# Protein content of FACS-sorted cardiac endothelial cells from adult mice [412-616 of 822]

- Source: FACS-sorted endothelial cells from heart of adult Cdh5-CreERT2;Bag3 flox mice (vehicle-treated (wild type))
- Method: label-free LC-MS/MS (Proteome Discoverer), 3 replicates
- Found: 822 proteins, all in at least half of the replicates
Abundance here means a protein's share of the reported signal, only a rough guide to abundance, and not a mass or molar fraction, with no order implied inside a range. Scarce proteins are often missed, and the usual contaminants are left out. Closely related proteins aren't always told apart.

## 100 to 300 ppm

| Gene | Description |
| --- | --- |
| Acot9 | Acyl-coenzyme A thioesterase 9, mitochondrial |
| Actn2 | Alpha-actinin-2 |
| Aldh6a1 | Methylmalonate-semialdehyde/malonate-semialdehyde dehydrogenase [acylating], mitochondrial |
| Apmap | Adipocyte plasma membrane-associated protein |
| Arpc2 | Actin-related protein 2/3 complex subunit 2 |
| Arpc5 | Actin-related protein 2/3 complex subunit 5 |
| Cd47 | Leukocyte surface antigen CD47 |
| Cdc42 | Cell division control protein 42 homolog |
| Chchd3 | MICOS complex subunit Mic19 |
| Cpne1 | Copine-1 |
| Cyfip1 | Cytoplasmic FMR1-interacting protein 1 |
| Eif4a1 | Eukaryotic initiation factor 4A-I |
| Gatd3 | Glutamine amidotransferase-like class 1 domain-containing protein 3, mitochondrial |
| Hars1 | Histidine--tRNA ligase, cytoplasmic |
| Hspa1b | Heat shock 70 kDa protein 1B |
| Itih3 | Inter-alpha-trypsin inhibitor heavy chain H3 |
| Lama5 | Laminin subunit alpha-5 |
| Lbr | Delta(14)-sterol reductase LBR |
| Lcp1 | Plastin-2 |
| Lgals3 | Galectin-3 |
| Lman1 | Protein ERGIC-53 |
| Map4 | Microtubule-associated protein 4 |
| Mvp | Major vault protein |
| Mylk | Myosin light chain kinase, smooth muscle |
| Ndufa10 | NADH dehydrogenase [ubiquinone] 1 alpha subcomplex subunit 10, mitochondrial |
| Ndufa5 | NADH dehydrogenase [ubiquinone] 1 alpha subcomplex subunit 5 |
| Ndufs2 | NADH dehydrogenase [ubiquinone] iron-sulfur protein 2, mitochondrial |
| Ndufs3 | NADH dehydrogenase [ubiquinone] iron-sulfur protein 3, mitochondrial |
| Ndufv1 | NADH dehydrogenase [ubiquinone] flavoprotein 1, mitochondrial |
| Nos3 | Nitric oxide synthase 3 |
| NP_032736 |  |
| Pdcd6ip | Programmed cell death 6-interacting protein |
| Pdlim5 | ENH isoform 1e |
| Phb2 | Prohibitin-2 |
| Pls3 | Plastin-3 |
| Ppp2r1a | Serine/threonine-protein phosphatase 2A 65 kDa regulatory subunit A alpha isoform |
| Prpf19 | Pre-mRNA-processing factor 19 |
| Prpf40a | Pre-mRNA processing factor 40A |
| Pura | Transcriptional activator protein Pur-alpha |
| Rbm25 | RNA-binding protein 25 |
| Rbmx | RNA-binding motif protein, X chromosome |
| Rpl27 | Large ribosomal subunit protein eL27 |
| Rpl38 | Large ribosomal subunit protein eL38 |
| Rpl9-ps6 | Large ribosomal subunit protein uL6 |
| Rps10 | Small ribosomal subunit protein eS10 |
| Rps18-ps6 | Small ribosomal subunit protein uS13 |
| Rps19 | Small ribosomal subunit protein eS19 |
| Rps24 | Small ribosomal subunit protein eS24 |
| Scarb2 | Lysosome membrane protein 2 |
| Septin8 | Septin-8 |
| Shank3 | SH3 and multiple ankyrin repeat domains protein 3 |
| Slc25a11 | Mitochondrial 2-oxoglutarate/malate carrier protein |
| Slco2a1 | Solute carrier organic anion transporter family member 2A1 |
| Snx1 | Sorting nexin-1 |
| Sod2 | Superoxide dismutase [Mn], mitochondrial |
| Srsf7 | Serine/arginine-rich splicing factor 7 |
| Tapbp | Tapasin |
| Tf | Serotransferrin |
| Tnnc1 | Troponin C, slow skeletal and cardiac muscles |
| Top1 | DNA topoisomerase 1 |
| Tpr | Nucleoprotein TPR |
| Trim28 | Transcription intermediary factor 1-beta |
| Tuba4a | Tubulin alpha chain |
| Uba1 | Ubiquitin-like modifier-activating enzyme 1 |
| Vamp3 | Vesicle-associated membrane protein 3 |
| Ybx3 | Y-box-binding protein 3 |
| Ywhaq | 14-3-3 protein theta |

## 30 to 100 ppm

| Symbol | Protein name |
| --- | --- |
| Actr1a | Alpha-centractin |
| Actr2 | Actin-related protein 2 |
| Adgrf5 | Adhesion G protein-coupled receptor F5 |
| Ahcy | Adenosylhomocysteinase |
| Ak3 | GTP:AMP phosphotransferase AK3, mitochondrial |
| Anxa11 | Annexin A11 |
| Anxa4 | Annexin A4 |
| Ap2a2 | AP-2 complex subunit alpha-2 |
| Ap2b1 | AP complex subunit beta |
| Arhgef7 | Rho guanine nucleotide exchange factor 7 |
| Arpc4 | Actin-related protein 2/3 complex subunit 4 |
| Atp2b1 | Plasma membrane calcium-transporting ATPase 1 |
| Atp5pb | ATP synthase peripheral stalk subunit b, mitochondrial |
| Atp6v1a | V-type proton ATPase catalytic subunit A |
| Btnl9 | Butyrophilin-like protein 9 |
| C1qbp | Complement component 1 Q subcomponent-binding protein, mitochondrial |
| C3 | Complement C3 |
| Ca2 | Carbonic anhydrase 2 |
| Camk2d | Calcium/calmodulin-dependent protein kinase type II subunit delta |
| Cdh5 | Cadherin-5 |
| Clic1 | Chloride intracellular channel protein 1 |
| Coro1c | Coronin-1C |
| Crip2 | Cysteine-rich protein 2 |
| Csnk2b | Casein kinase II subunit beta |
| Ctsd | Cathepsin D |
| Cyb5b | Cytochrome b5 type B |
| Dctn1 | Dynactin subunit 1 |
| Dctn2 | Dynactin subunit 2 |
| Ddah2 | Putative hydrolase DDAH2 |
| Ddx23 | RNA helicase |
| Dhrs7 | Dehydrogenase/reductase 7 |
| Dnaja1 | DnaJ homolog subfamily A member 1 |
| Echs1 | Enoyl-CoA hydratase, mitochondrial |
| Eef1b | Elongation factor 1-beta |
| Eef1d | Elongation factor 1-delta |
| Eif3a | Eukaryotic translation initiation factor 3 subunit A |
| Eng | Endoglin |
| Erg | Transcriptional regulator ERG |
| Erp44 | Endoplasmic reticulum resident protein 44 |
| Esam | Endothelial cell-selective adhesion molecule |
| Esyt2 | Extended synaptotagmin-2 |
| Ewsr1 | Ewing sarcoma breakpoint region 1 |
| F11r | Junctional adhesion molecule A |
| FAM120A | Constitutive coactivator of PPAR-gamma-like protein 1 |
| Fmo2 | Dimethylaniline monooxygenase [N-oxide-forming] 2 |
| Ganab | Neutral alpha-glucosidase AB |
| Gm45713 | Large ribosomal subunit protein uL13 |
| Gnaq | Guanine nucleotide-binding protein G(q) subunit alpha |
| Gsdma | Gasdermin-A |
| Hdgf | Heparin binding growth factor |
| Hmox2 | Heme oxygenase 2 |
| Hnrnpdl | Heterogeneous nuclear ribonucleoprotein D-like |
| Hsd17b11 | Estradiol 17-beta-dehydrogenase 11 |
| Hsp90aa1 | Heat shock protein HSP 90-alpha |
| Idh3b | Isocitrate dehydrogenase |
| Idh3g | Isocitrate dehydrogenase [NAD] subunit gamma 1, mitochondrial |
| Ilf2 | Interleukin enhancer-binding factor 2 |
| Isg15 | Ubiquitin-like protein ISG15 |
| Itpr3 | Inositol 1,4,5-trisphosphate-gated calcium channel ITPR3 |
| Kank3 | KN motif and ankyrin repeat domain-containing protein 3 |
| Kif5b | Kinesin-1 heavy chain |
| Lamb2 | Laminin subunit beta-2 |
| Lamc1 | Laminin, gamma 1 |
| Lamp2 | Lysosome-associated membrane glycoprotein 2 |
| Ldhb | L-lactate dehydrogenase |
| Mapre1 | Microtubule-associated protein RP/EB family member 1 |
| Matr3 | Matrin-3 |
| Me1 | NADP-dependent malic enzyme |
| Mndal | Myeloid cell nuclear differentiation antigen-like protein |
| Mycbp | MYC binding protein |
| Myef2 | Myelin expression factor 2 |
| Myh7 | Myosin-7 |
| Myo1b | Myo1b protein |
| Ndufa9 | NADH dehydrogenase [ubiquinone] 1 alpha subcomplex subunit 9, mitochondrial |
| Ndufb3 | NADH dehydrogenase [ubiquinone] 1 beta subcomplex subunit 3 |
| Nes | Nestin |
| Npepps | Puromycin-sensitive aminopeptidase |
| Nucb1 | Nucleobindin-1 |
| Nup93 | Nuclear pore complex protein Nup93 |
| Oxct1 | Succinyl-CoA:3-ketoacid coenzyme A transferase 1, mitochondrial |
| Palm | Paralemmin-1 |
| Palmd | Palmdelphin |
| Pdlim1 | PDZ and LIM domain protein 1 |
| Pebp1 | Phosphatidylethanolamine-binding protein 1 |
| Pgm2 | Phosphopentomutase |
| Por | NADPH--cytochrome P450 reductase |
| Prdx4 | Peroxiredoxin-4 |
| Prkar1a | cAMP-dependent protein kinase type I-alpha regulatory subunit |
| Psma1 | Proteasome subunit alpha type-1 |
| Psma2 | Proteasome subunit alpha type-2 |
| Psmb1 | Proteasome subunit beta type-1 |
| Psmd2 | 26S proteasome non-ATPase regulatory subunit 2 |
| Puf60 | Poly(U)-binding-splicing factor PUF60 |
| Pxn | Paxillin |
| Rab2a | Ras-related protein Rab-2A |
| Rbm39 | RNA-binding protein 39 |
| Rhog | Rho-related GTP-binding protein RhoG |
| Rnps1 | RNA-binding protein with serine-rich domain 1 |
| Rps14 | Small ribosomal subunit protein uS11 |
| Rps17 | Small ribosomal subunit protein eS17 |
| Rps6ka1 | non-specific serine/threonine protein kinase |
| Rps7 | Small ribosomal subunit protein eS7 |
| Rrbp1 | Ribosome-binding protein 1 |
| Rtcb | RNA-splicing ligase RtcB homolog |
| Rtn4 | Reticulon-4 |
| S100a4 | Protein S100-A4 |
| Sdha | Succinate dehydrogenase [ubiquinone] flavoprotein subunit, mitochondrial |
| Septin4 | Septin-4 |
| Septin7 | Septin |
| Serpinf1 | Pigment epithelium-derived factor |
| Sf3a1 | Splicing factor 3A subunit 1 |
| Sf3a3 | Splicing factor 3A subunit 3 |
| Sfxn3 | Sideroflexin-3 |
| Slfn5 | Schlafen family member 5 |
| Smarcd2 | SWI/SNF-related matrix-associated actin-dependent regulator of chromatin subfamily D member 2 |
| Snrnp70 | U1 small nuclear ribonucleoprotein 70 kDa |
| Sntb2 | Sntb2 protein |
| Snu13 | NHP2-like protein 1 |
| Sorbs2 | Sorbin and SH3 domain containing 2 |
| Sorbs3 | Vinexin |
| Sqor | Sulfide:quinone oxidoreductase, mitochondrial |
| Ssr4 | Translocon-associated protein subunit delta |
| St13 | Hsc70-interacting protein |
| Stx12 | Syntaxin-12 |
| Suclg1 | Succinate--CoA ligase [ADP/GDP-forming] subunit alpha, mitochondrial |
| Thrap3 | Thyroid hormone receptor-associated protein 3 |
| Tkt | Transketolase |
| Tm9sf3 | Transmembrane 9 superfamily member 3 |
| Tmx3 | Protein disulfide-isomerase TMX3 |
| Top2b | DNA topoisomerase 2-beta |
| Tpd52l2 | Tumor protein D52-like 2 |
| Tubb2a | Tubulin beta-2A chain |
| Txndc12 | Thioredoxin domain-containing protein 12 |
| Ubtf | Nucleolar transcription factor 1 |
| Vat1 | Synaptic vesicle membrane protein VAT-1 homolog |
| Wars1 | Tryptophan--tRNA ligase, cytoplasmic |
| Xdh | Xanthine dehydrogenase/oxidase |
| Ywhab | 14-3-3 protein beta/alpha |